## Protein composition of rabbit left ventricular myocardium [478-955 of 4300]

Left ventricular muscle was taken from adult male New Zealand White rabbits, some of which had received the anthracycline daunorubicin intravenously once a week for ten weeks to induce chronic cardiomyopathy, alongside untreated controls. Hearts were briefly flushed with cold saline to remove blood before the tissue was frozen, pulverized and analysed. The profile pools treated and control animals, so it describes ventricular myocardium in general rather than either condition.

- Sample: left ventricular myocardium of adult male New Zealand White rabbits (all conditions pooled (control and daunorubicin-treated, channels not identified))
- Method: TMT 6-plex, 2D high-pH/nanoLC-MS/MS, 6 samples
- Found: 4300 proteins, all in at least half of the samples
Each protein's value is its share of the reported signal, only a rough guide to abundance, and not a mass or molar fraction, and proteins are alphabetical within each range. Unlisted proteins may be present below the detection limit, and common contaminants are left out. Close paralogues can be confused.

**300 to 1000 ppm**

| gene or accession | name |
| --- | --- |
| A0A5F9C628 | Myocardial zonula adherens protein |
| A0A5F9CH20 | 26S proteasome AAA-ATPase subunit RPT3 |
| A0A5F9CHB9 | Far upstream element-binding protein 1 |
| A0A5F9CJJ5 | HATPase_c domain-containing protein |
| A0A5F9CRJ9 | Complement factor H |
| A0A5F9CUL1 | Coiled-coil domain containing 13 |
| A0A5F9D756 | Hemoglobin subunit gamma |
| ACAD10 | Acyl-CoA dehydrogenase family member 10 |
| ACAD9 | Acyl-CoA dehydrogenase family member 9 |
| ACADSB | Acyl-CoA dehydrogenase short/branched chain |
| ACLY | ATP-citrate synthase |
| ACOT9 | Acyl-CoA thioesterase 9 |
| ACSM5 | Acyl-CoA synthetase medium chain family member 5 |
| ACTN4 | Actinin alpha 4 |
| ADAR | Adenosine deaminase RNA specific |
| ADCY10 | Mitochondrial pyruvate carrier |
| AK4 | Adenylate kinase 4, mitochondrial |
| AKAP12 | A-kinase anchoring protein 12 |
| AKR1A1 | Aldo-keto reductase family 1 member A1 |
| ANXA3 | Annexin |
| AOC3 | Amine oxidase |
| AP2A1 | AP-2 complex subunit alpha |
| APEH | Acylamino-acid-releasing enzyme |
| APOBEC2 | Apolipoprotein B mRNA editing enzyme catalytic subunit 2 |
| APOOL | MICOS complex subunit |
| ARHGDIB | Rho GDP dissociation inhibitor beta |
| ART3 | NAD(P)(+)--arginine ADP-ribosyltransferase |
| ASAH1 | Ceramidase |
| AUH | AU RNA binding methylglutaconyl-CoA hydratase |
| BCAP31 | B-cell receptor-associated protein |
| BCKDHA | 2-oxoisovalerate dehydrogenase subunit alpha |
| BPHL | Biphenyl hydrolase like |
| BZW2 | Basic leucine zipper and W2 domains 2 |
| CA2 | Carbonic anhydrase 2 |
| CACNA2D1 | Voltage-dependent calcium channel subunit alpha-2/delta-1 |
| CAND1 | Cullin associated and neddylation dissociated 1 |
| CAP2 | Adenylyl cyclase-associated protein |
| CAPN1 | Calcium-activated neutral proteinase 1 |
| CAPN2 | Calpain-2 catalytic subunit |
| CAPZA2 | F-actin-capping protein subunit alpha-2 |
| CAV1 | Caveolin-1 |
| CAVIN3 | Caveolae associated protein 3 |
| CCT6 | T-complex protein 1 subunit zeta |
| CFB | C3/C5 convertase |
| CKB | Creatine kinase B-type |
| CLIC4 | Chloride intracellular channel protein |
| CLUH | Clustered mitochondria protein homolog |
| COQ5 | 2-methoxy-6-polyprenyl-1,4-benzoquinol methylase, mitochondrial |
| COQ8A | Atypical kinase COQ8A, mitochondrial |
| CPT1B | Carnitine palmitoyltransferase 1B |
| CSDE1 | Cold shock domain containing E1 |
| CSRP1 | Cysteine and glycine rich protein 1 |
| DARS1 | Aspartate--tRNA ligase, cytoplasmic |
| DCTN2 | Dynactin subunit 2 |
| DDB1 | DNA damage-binding protein 1 |
| DDX1 | ATP-dependent RNA helicase DDX1 |
| DNAJA2 | DnaJ heat shock protein family (Hsp40) member A2 |
| DNAJB4 | DnaJ heat shock protein family (Hsp40) member B4 |
| DNM2 | Dynamin GTPase |
| DSG2 | Desmoglein 2 |
| DST | Dystonin |
| EEF1D | Elongation factor 1-delta |
| EIF3C | Eukaryotic translation initiation factor 3 subunit C |
| ELOB | Elongin B |
| EPHX1 | Epoxide hydrolase 1 |
| ERC1 | ELKS/RAB6-interacting/CAST family member 1 |
| ERP29 | Endoplasmic reticulum resident protein 29 |
| EZR | Ezrin |
| FAHD2A | Fumarylacetoacetate hydrolase domain containing 2A |
| FILIP1 | Filamin A interacting protein 1 |
| FLOT1 | Flotillin |
| FXR1 | FMR1 autosomal homolog 1 |
| G1SEZ3 | ATP synthase F1 subunit epsilon |
| G1SI79 | Heterogeneous nuclear ribonucleoprotein A3 |
| G1SLK2 | AAA domain-containing protein |
| G1SLQ4 | Actin-like protein 3 |
| G1SM27 | NADH dehydrogenase [ubiquinone] iron-sulfur protein 6, mitochondrial |
| G1SNY1 | Interferon induced protein with tetratricopeptide repeats 1B |
| G1SQL0 | AAA domain-containing protein |
| G1SYB4 | Cell division control protein 42 homolog |
| G1T524 | ADP/ATP translocase |
| G1T641 | 4HBT domain-containing protein |
| G1TDC3 | Gal_mutarotas_2 domain-containing protein |
| G1TDI0 | Peptidase_M24 domain-containing protein |
| G1TMM7 | LRRcap domain-containing protein |
| G1TQ93 | Calponin-homology (CH) domain-containing protein |
| G1U153 | Heterogeneous nuclear ribonucleoprotein M |
| G1U315 | Caveolae associated protein 1 |
| GARS1 | Diadenosine tetraphosphate synthetase |
| GBE1 | 1,4-alpha-glucan branching enzyme |
| GFM1 | Elongation factor G, mitochondrial |
| GJA1 | Gap junction alpha-1 protein |
| GOLGA4 | Golgin A4 |
| GOLGB1 | Golgin B1 |
| GPX1 | Glutathione peroxidase 1 |
| GYG1 | Glycogenin-1 |
| GYS1 | Glycogen [starch] synthase, muscle |
| H2AC19 | Histone H2A |
| H2AX | Histone H2A |
| H3-3A | Histone H3.3 |
| HDGF | Heparin binding growth factor |
| HMGB1 | High mobility group protein 1 |
| HNRNPAB | Heterogeneous nuclear ribonucleoprotein A/B |
| HNRNPUL2 | Heterogeneous nuclear ribonucleoprotein U-like protein 2 |
| HSPH1 | Heat shock 110 kDa protein |
| HUWE1 | HECT-type E3 ubiquitin transferase |
| HYOU1 | Hypoxia up-regulated 1 |
| ILK | Integrin-linked protein kinase |
| INMT | Indolethylamine N-methyltransferase |
| ITGAV | Integrin subunit alpha V |
| ITIH1 | Inter-alpha-trypsin inhibitor heavy chain 1 |
| ITIH2 | Inter-alpha-trypsin inhibitor heavy chain 2 |
| ITIH4 | Uncharacterized protein |
| KLC1 | Kinesin light chain |
| KPNB1 | Karyopherin subunit beta 1 |
| LCP1 | Lymphocyte cytosolic protein 1 |
| LDHA | L-lactate dehydrogenase A chain |
| LMOD2 | Leiomodin 2 |
| LOC100349824 | EF-hand domain-containing protein |
| LTA4H | Leukotriene A(4) hydrolase |
| MARCKS | Myristoylated alanine rich protein kinase C substrate |
| MCCC2 | Methylcrotonoyl-CoA carboxylase 2 |
| MT-ATP8 | ATP synthase F(0) complex subunit 8 |
| MTCH2 | Mitochondrial carrier 2 |
| MTHFD1 | C-1-tetrahydrofolate synthase, cytoplasmic |
| MYH6 | Myosin-6 |
| MYO18B | Myosin XVIIIB |
| MYPN | Myopalladin |
| NDUFA6 | Complex I-B14 |
| NDUFB6 | Complex I-B17 |
| NDUFS5 | Complex I-15 kDa |
| NPM1 | Nucleophosmin |
| NQO1 | NAD(P)H quinone dehydrogenase 1 |
| NSFL1C | NSFL1 cofactor p47 |
| NSUN4 | NOP2/Sun RNA methyltransferase 4 |
| NUMA1 | Nuclear mitotic apparatus protein 1 |
| P02251 | Histone H1.3 |
| PACSIN3 | Protein kinase C and casein kinase substrate in neurons 3 |
| PCBP1 | Poly(rC)-binding protein 1 |
| PCMT1 | Protein-L-isoaspartate O-methyltransferase |
| PDIA6 | Protein disulfide isomerase family A member 6 |
| PGAM1 | Phosphoglycerate mutase 1 |
| PGD | 6-phosphogluconate dehydrogenase, decarboxylating |
| PHLDB1 | Pleckstrin homology like domain family B member 1 |
| PITRM1 | Pitrilysin metalloproteinase 1 |
| PLAA | Phospholipase A2 activating protein |
| PLIN2 | Perilipin 2 |
| PNPT1 | Polynucleotide phosphorylase 1 |
| PON1 | Serum paraoxonase/arylesterase 1 |
| PPID | Peptidylprolyl isomerase D |
| PPIF | Peptidyl-prolyl cis-trans isomerase |
| PPP2CA | Serine/threonine-protein phosphatase 2A catalytic subunit alpha isoform |
| PRKACB | cAMP-dependent protein kinase |
| PRKAR1A | Protein kinase cAMP-dependent type I regulatory subunit alpha |
| PSAP | Prosaposin |
| PSMA1 | Proteasome subunit alpha type |
| PSMA3 | Proteasome subunit alpha type-3 |
| PSMC2 | 26S proteasome AAA-ATPase subunit RPT1 |
| PSMC3 | Proteasome 26S subunit, ATPase 3 |
| PSMD11 | Proteasome 26S subunit, non-ATPase 11 |
| PSMD3 | Proteasome 26S subunit, non-ATPase 3 |
| PSME1 | Proteasome activator subunit 1 |
| PTGR2 | 15-oxoprostaglandin 13-reductase |
| RAB11A | Ras-related protein Rab-11A |
| RACK1 | Small ribosomal subunit protein RACK1 |
| RARS1 | Arginine--tRNA ligase, cytoplasmic |
| ROCK1 | Rho-associated protein kinase 1 |
| ROCK2 | Non-specific serine/threonine protein kinase |
| RPL21 | Large ribosomal subunit protein eL21 |
| RPL23 | Large ribosomal subunit protein uL14 |
| RPL4 | Large ribosomal subunit protein uL4 |
| RPL5 | Large ribosomal subunit protein uL18 |
| RPL7 | Large ribosomal subunit protein uL30 |
| RPLP0 | Large ribosomal subunit protein uL10 |
| RPS11 | Small ribosomal subunit protein uS17 |
| RPS19 | Small ribosomal subunit protein eS19 |
| RPS3A | Small ribosomal subunit protein eS1 |
| RPS4X | Small ribosomal subunit protein eS4 |
| RSU1 | Ras suppressor protein 1 |
| RTCB | RNA-splicing ligase RtcB homolog |
| S100A10 | Calpactin I light chain |
| SAMM50 | SAMM50 sorting and assembly machinery component |
| SDHC | Succinate dehydrogenase complex subunit C |
| SEPTIN2 | Septin-2 |
| SERBP1 | SERPINE1 mRNA-binding protein 1 |
| SFPQ | Splicing factor proline and glutamine rich |
| SHMT2 | Serine hydroxymethyltransferase, mitochondrial |
| SIRT5 | NAD-dependent protein deacylase sirtuin-5, mitochondrial |
| SLC16A7 | Monocarboxylate transporter 2 |
| SMTN | Smoothelin |
| SND1 | Staphylococcal nuclease domain-containing protein |
| SOD1 | Superoxide dismutase [Cu-Zn] |
| SOD2 | Superoxide dismutase [Mn], mitochondrial |
| STAT1 | Signal transducer and activator of transcription |
| SYNCRIP | Synaptotagmin binding cytoplasmic RNA interacting protein |
| TARS1 | Threonyl-tRNA synthetase |
| TCP1 | CCT-alpha |
| TFAM | Transcription factor A, mitochondrial |
| TKT | Transketolase |
| TNC | Tenascin C |
| TPM2 | Tropomyosin beta chain |
| TPP2 | Tripeptidyl-peptidase 2 |
| TPT1 | Translationally-controlled tumor protein |
| TRMT10C | Mitochondrial ribonuclease P protein 1 |
| TST | Sulfurtransferase |
| TUBB4A | Tubulin beta chain |
| TXN | Thioredoxin |
| UGGT1 | UDP-glucose glycoprotein glucosyltransferase 1 |
| UNC45B | Protein unc-45 homolog B |
| USO1 | General vesicular transport factor p115 |
| USP9X | Ubiquitinyl hydrolase 1 |
| VLDLR | Very low-density lipoprotein receptor |
| VPS35 | Vacuolar protein sorting-associated protein 35 |
| YARS1 | Tyrosine--tRNA ligase |
| YWHAB | Tyrosine 3-monooxygenase/tryptophan 5-monooxygenase activation protein beta |
| ZNF341 | Zinc finger protein 341 |

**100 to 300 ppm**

| id | protein |
| --- | --- |
| A0A5F9C8S6 | Sulfurtransferase |
| A0A5F9C9S1 | LIM and senescent cell antigen-like-containing domain protein |
| A0A5F9CDW9 | Protein SET |
| A0A5F9CLN2 | Aldedh domain-containing protein |
| A0A5F9CMJ6 | ADP-ribosylation factor |
| A0A5F9CNR1 | Glutathione peroxidase |
| A0A5F9CTS6 | Nidogen 1 |
| A0A5F9CXN2 | Axonal membrane protein GAP-43 |
| A0A5F9CZ64 | Complex III subunit 9 |
| A0A5F9D4Q9 | Ubiquitin conjugating enzyme E2 L3 |
| A0A5F9DBR5 | F5/8 type C domain-containing protein |
| A0A5F9DFY0 | Calcium-transporting ATPase |
| A0A5F9DI37 | RNA helicase |
| A0A5F9DMI0 | Protein-serine/threonine kinase |
| A0A5F9DN32 | Ig-like domain-containing protein |
| A0A5F9DSC7 | Sorting nexin |
| A1BG | Alpha-1B-glycoprotein |
| AAMDC | Adipogenesis associated Mth938 domain containing |
| AARS | Alanine--tRNA ligase |
| ABCE1 | ATP-binding cassette sub-family E member 1 |
| ACIN1 | Apoptotic chromatin condensation inducer 1 |
| ACOT4 | Acyl-CoA thioesterase 4 |
| ACYP2 | Acylphosphatase-2 |
| ADHFE1 | Alcohol dehydrogenase iron-containing protein 1 |
| ADIPOQ | Adiponectin, C1Q and collagen domain containing |
| AGT | Angiotensin 1-10 |
| AKR7L | Aldo-keto reductase family 7 like (gene/pseudogene) |
| ALDH18A1 | Delta-1-pyrroline-5-carboxylate synthase |
| ALDH1L1 | 10-formyltetrahydrofolate dehydrogenase |
| ALDOC | Fructose-bisphosphate aldolase |
| ANK2 | Ankyrin 2 |
| ANKRD1 | Ankyrin repeat domain-containing protein 1 |
| ANXA11 | Annexin A11 |
| ANXA7 | Annexin |
| ARPC2 | Arp2/3 complex 34 kDa subunit |
| ATIC | 5-aminoimidazole-4-carboxamide ribonucleotide formyltransferase |
| ATP1B3 | Sodium/potassium-transporting ATPase subunit beta-3 |
| ATP5F1E | ATP synthase F1 subunit epsilon |
| BCKDHB | Branched chain keto acid dehydrogenase E1 subunit beta |
| BCL2L13 | BCL2 like 13 |
| BLMH | Bleomycin hydrolase |
| BPNT1 | 3(2), 5-bisphosphate nucleotidase 1 |
| BSG | Basigin |
| CAP1 | Adenylyl cyclase-associated protein |
| CEP112 | Apolipoprotein H |
| CLIC1 | Chloride intracellular channel protein 1 |
| CLPX | Caseinolytic mitochondrial matrix peptidase chaperone subunit |
| CLTB | Clathrin light chain |
| CMPK1 | UMP-CMP kinase |
| COL11A1 | Collagen type XI alpha 1 chain |
| COL12A1 | Collagen alpha-1(XII) chain |
| COL15A1 | Collagen type XV alpha 1 chain |
| COPB1 | Coatomer subunit beta |
| COPB2 | Coatomer subunit beta |
| COPG1 | Coatomer subunit gamma |
| COPS2 | COP9 signalosome complex subunit 2 |
| COPS4 | COP9 signalosome complex subunit 4 |
| COQ10A | Coenzyme Q10A |
| COQ6 | Ubiquinone biosynthesis monooxygenase COQ6, mitochondrial |
| CORO1C | Coronin |
| CRYL1 | Lambda-crystallin |
| CSE1L | Chromosome segregation 1-like protein |
| CTNND1 | Catenin delta 1 |
| CTSB | Cathepsin B |
| CYB5R1 | NADH-cytochrome b5 reductase |
| CZIB | CXXC motif containing zinc binding protein |
| DCTN3 | Dynactin subunit 3 |
| DDAH2 | Dimethylargininase |
| DDX39B | RNA helicase |
| DDX58 | RNA helicase |
| DPP3 | Dipeptidyl peptidase 3 |
| DTNA | Dystrobrevin alpha |
| DYNC1I2 | Dynein cytoplasmic 1 intermediate chain 2 |
| DYNC1LI1 | Dynein light intermediate chain |
| DYNC1LI2 | Dynein light intermediate chain |
| EEF1B | Elongation factor 1-beta |
| EIF2S2 | Eukaryotic translation initiation factor 2 subunit 2 |
| EIF3E | Eukaryotic translation initiation factor 3 subunit E |
| EIF3J | Eukaryotic translation initiation factor 3 subunit J |
| EIF4G2 | Eukaryotic translation initiation factor 4 gamma 2 |
| EIF5A | Eukaryotic translation initiation factor 5A-1 |
| EMILIN1 | Elastin microfibril interfacer 1 |
| EML1 | EMAP like 1 |
| ERLIN2 | ER lipid raft associated 2 |
| ERP44 | Endoplasmic reticulum protein 44 |
| FABP5 | Fatty acid binding protein 5 |
| FARSB | Phenylalanyl-tRNA synthetase beta subunit |
| FBLN2 | Fibulin 2 |
| FKBP4 | Peptidyl-prolyl cis-trans isomerase FKBP4 |
| FLOT2 | Flotillin |
| G1SFE9 | Aha1_N domain-containing protein |
| G1SRA8 | Protein-synthesizing GTPase |
| G1SYQ5 | Coatomer subunit delta |
| G1T107 | UBC core domain-containing protein |
| G1T1I5 | Non-specific serine/threonine protein kinase |
| G1T3G6 | GB1/RHD3-type G domain-containing protein |
| G1T5D3 | Nicotinamide phosphoribosyltransferase |
| G1T7S0 | Myosin light chain 12A |
| G1TE43 | Vesicle-fusing ATPase |
| G1TFB5 | Ras-related protein Rab-18 |
| G1TGN8 | Adenylosuccinate synthetase |
| G1THF1 | Ubiquinone biosynthesis protein |
| G1TM95 | Cytochrome c oxidase subunit 7A2-like, mitochondrial |
| G1TMV1 | Actin-depolymerizing factor |
| G1TTP5 | ATP synthase membrane subunit f |
| G1TTU6 | S-phase kinase-associated protein 1 |
| G1TX94 | Matrin-3 |
| G1U7A6 | Uncharacterized protein |
| GALE | 3-hydroxy-3-methylglutarate-CoA lyase |
| GFPT1 | Glutamine--fructose-6-phosphate transaminase (isomerizing) |
| GLG1 | Golgi apparatus protein 1 |
| GLO1 | Lactoylglutathione lyase |
| GMPR | GMP reductase |
| GNAI2 | G protein subunit alpha i2 |
| GPD2 | Glycerol-3-phosphate dehydrogenase |
| GRHPR | Glyoxylate and hydroxypyruvate reductase |
| GSR | Glutathione-disulfide reductase |
| GSS | Glutathione synthetase |
| GSTZ1 | Maleylacetoacetate isomerase |
| HINT2 | HIT domain-containing protein |
| HIP1 | Huntingtin interacting protein 1 |
| HNRNPC | Heterogeneous nuclear ribonucleoprotein C |
| HOOK3 | Hook microtubule tethering protein 3 |
| HPRT | Hypoxanthine phosphoribosyltransferase |
| HSD17B4 | Hydroxysteroid 17-beta dehydrogenase 4 |
| HSPA2 | Heat shock protein family A (Hsp70) member 2 |
| IARS1 | Isoleucyl-tRNA synthetase |
| IDE | Insulin degrading enzyme |
| IDH3G | Isocitrate dehydrogenase |
| IPO5 | Importin 5 |
| ITGA5 | Integrin subunit alpha 5 |
| ITIH3 | Inter-alpha-trypsin inhibitor heavy chain H3 |
| JPH2 | Junctophilin-2 |
| KARS1 | Lysine--tRNA ligase |
| KLHL41 | Kelch like family member 41 |
| L2HGDH | L-2-hydroxyglutarate dehydrogenase |
| LARS1 | Leucyl-tRNA synthetase |
| LASP1 | LIM and SH3 domain protein 1 |
| LMCD1 | LIM and cysteine rich domains 1 |
| LOC100344979 | Uncharacterized protein |
| LOC100352363 | COX6C domain-containing protein |
| LOC108175479 | Cytochrome c oxidase polypeptide VIIc |
| LPP | LIM domain containing preferred translocation partner in lipoma |
| LRRFIP2 | LRR binding FLII interacting protein 2 |
| LYPLA1 | Acyl-protein thioesterase 1 |
| MAP2K1 | Dual specificity mitogen-activated protein kinase kinase 1 |
| MAPK1 | Mitogen-activated protein kinase |
| MAPRE1 | APC-binding protein EB1 |
| MAT2A | S-adenosylmethionine synthase |
| MAVS | Mitochondrial antiviral signaling protein |
| ME3 | Malic enzyme |
| MECR | Mitochondrial trans-2-enoyl-CoA reductase |
| MFN1 | Mitofusin 1 |
| MRC1 | Mannose receptor C-type 1 |
| MRPS36 | Mitochondrial ribosomal protein S36 |
| MTX2 | Metaxin 2 |
| NAA15 | N(alpha)-acetyltransferase 15, NatA auxiliary subunit |
| NAP1L4 | Nucleosome assembly protein 1 like 4 |
| NAPA | NSF attachment protein alpha |
| NDUFA2 | NADH dehydrogenase [ubiquinone] 1 alpha subcomplex subunit 2 |
| NHLRC2 | NHL repeat containing 2 |
| NIT2 | Nitrilase family member 2 |
| NUDC | Nuclear distribution protein C homolog |
| NXN | Nucleoredoxin |
| OGA | O-GlcNAcase |
| P4HA1 | Procollagen-proline 4-dioxygenase |
| PACSIN2 | Protein kinase C and casein kinase substrate in neurons 2 |
| PAFAH1B1 | Platelet-activating factor acetylhydrolase IB subunit alpha |
| PALLD | Palladin, cytoskeletal associated protein |
| PCYOX1 | Prenylcysteine oxidase 1 |
| PDCD5 | Programmed cell death 5 |
| PDK4 | Protein-serine/threonine kinase |
| PERM1 | PPARGC1 and ESRR induced regulator, muscle 1 |
| PFDN2 | Prefoldin subunit 2 |
| PGM2 | Phosphoglucomutase 2 |
| PHPT1 | 14 kDa phosphohistidine phosphatase |
| PITPNA | Phosphatidylinositol transfer protein alpha isoform |
| POR | NADPH--cytochrome P450 reductase |
| PPA1 | Inorganic diphosphatase |
| PPFIBP1 | PPFIA binding protein 1 |
| PPIB | Peptidyl-prolyl cis-trans isomerase |
| PPP1CB | Serine/threonine-protein phosphatase PP1-beta catalytic subunit |
| PPP2R2A | Serine/threonine-protein phosphatase 2A 55 kDa regulatory subunit B alpha isoform |
| PROB1 | Proline rich basic protein 1 |
| PRUNE2 | Prune homolog 2 with BCH domain |
| PRXL2A | Peroxiredoxin-like 2 activated in M-CSF stimulated monocytes |
| PSMA5 | Proteasome subunit alpha type |
| PSMA6 | Proteasome subunit alpha type |
| PSMC6 | Proteasome 26S subunit, ATPase 6 |
| PSMD12 | Proteasome 26S subunit, non-ATPase 12 |
| PSMD6 | 26S proteasome non-ATPase regulatory subunit 6 |
| PSPC1 | Paraspeckle component 1 |
| PTPN11 | Tyrosine-protein phosphatase non-receptor type |
| QDPR | Quinoid dihydropteridine reductase |
| RAB2A | Ras-related protein Rab-2A |
| RAB7A | Ras-related protein Rab-7a |
| RABEP1 | Rabaptin, RAB GTPase binding effector protein 1 |
| RABGAP1 | RAB GTPase activating protein 1 |
| RABGAP1L | Calcyclin-binding protein |
| RDX | Radixin |
| RPL10A | Large ribosomal subunit protein uL1 |
| RPL11 | Large ribosomal subunit protein uL5 |
| RPL13A | Large ribosomal subunit protein uL13 |
| RPL15 | Large ribosomal subunit protein eL15 |
| RPL17 | Large ribosomal subunit protein uL22 |
| RPL23A | Large ribosomal subunit protein uL23 |
| RPL24 | Large ribosomal subunit protein eL24 |
| RPL28 | Large ribosomal subunit protein eL28 |
| RPL3 | Large ribosomal subunit protein uL3 |
| RPL31 | Large ribosomal subunit protein eL31 |
| RPL7A | Large ribosomal subunit protein eL8 |
| RPL9 | Large ribosomal subunit protein uL6 |
| RPN2 | Dolichyl-diphosphooligosaccharide--protein glycosyltransferase subunit 2 |
| RPS10 | Small ribosomal subunit protein eS10 |
| RPS16 | Small ribosomal subunit protein uS9 |
| RPS17 | Small ribosomal subunit protein eS17 |
| RPS18 | Small ribosomal subunit protein uS13 |
| RPS6 | Small ribosomal subunit protein eS6 |
| RPS8 | Small ribosomal subunit protein eS8 |
| RPSA | Small ribosomal subunit protein uS2 |
| RRAS2 | RAS related 2 |
| RTRAF | RNA transcription, translation and transport factor protein |
| RUVBL1 | RuvB-like helicase |
| RUVBL2 | RuvB-like helicase |
| SCP2 | Sterol carrier protein 2 |
| SEPTIN11 | Septin 11 |
| SF3B2 | Splicing factor 3b subunit 2 |
| SGCD | Sarcoglycan delta |
| SLC12A7 | Solute carrier family 12 member 7 |
| SLC25A13 | Solute carrier family 25 member 13 |
| SLC25A20 | Solute carrier family 25 member 20 |
| SLK | Non-specific serine/threonine protein kinase |
| SNX1 | Sorting nexin-1 |
| SPAG9 | Sperm associated antigen 9 |
| SPON1 | F-spondin |
| SRSF1 | Serine/arginine-rich splicing factor 1 |
| SSB | Small RNA binding exonuclease protection factor La |
| STAT3 | Signal transducer and activator of transcription |
| STRAP | Serine/threonine kinase receptor associated protein |
| TBCA | Tubulin-specific chaperone A |
| THRAP3 | Thyroid hormone receptor associated protein 3 |
| TMOD3 | Tropomodulin 3 |
| TNKS1BP1 | Tankyrase 1 binding protein 1 |
| TRIM55 | Tripartite motif containing 55 |
| TRMT2A | Thioredoxin-disulfide reductase |
| TSFM | Elongation factor Ts, mitochondrial |
| TUBA8 | Tubulin alpha chain |
| TWF2 | Twinfilin actin binding protein 2 |
| TXNL1 | Thioredoxin like 1 |
| TXNRD1 | Thioredoxin-disulfide reductase |
| U3KMU6 | Cytochrome b-c1 complex subunit Rieske, mitochondrial |
| UACA | Uveal autoantigen with coiled-coil domains and ankyrin repeats |
| UBR4 | Ubiquitin protein ligase E3 component n-recognin 4 |
| USP14 | Ubiquitin carboxyl-terminal hydrolase 14 |
| USP15 | Ubiquitin carboxyl-terminal hydrolase |
| VAPB | VAMP associated protein B and C |
| VARS1 | Valyl-tRNA synthetase |
| VBP1 | VHL binding protein 1 |
| VCAN | Versican |
| VPS26B | VPS26, retromer complex component B |
| XPNPEP1 | X-prolyl aminopeptidase 1 |
| XPO1 | Exportin 1 |